== RAB5C (RAB5C, member RAS onco family) in Equus caballus ==

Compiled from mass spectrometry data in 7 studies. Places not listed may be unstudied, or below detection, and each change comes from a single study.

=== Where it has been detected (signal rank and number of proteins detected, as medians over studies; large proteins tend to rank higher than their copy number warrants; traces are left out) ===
superficial digital flexor tendon  no. 780 of 4600 (1 study)
common digital extensor tendon  no. 720 of 3800 (1 study)
synovial fluid  no. 320 of 670 (1 study)
deep digital flexor tendon  no. 790 of 3900 (1 study)
myofibroblasts  no. 990 of 3200 (1 study)
endometrium  no. 840 of 2000 (1 study)
articular cartilage  no. 1600 of 3000 (1 study)
left atrium  no. 1900 of 3500 (2 studies, 1500 to 2300)
right ventricle  no. 2300 of 4600 (1 study)
right atrium  no. 2400 of 4800 (1 study)
left ventricle  no. 2700 of 4500 (1 study)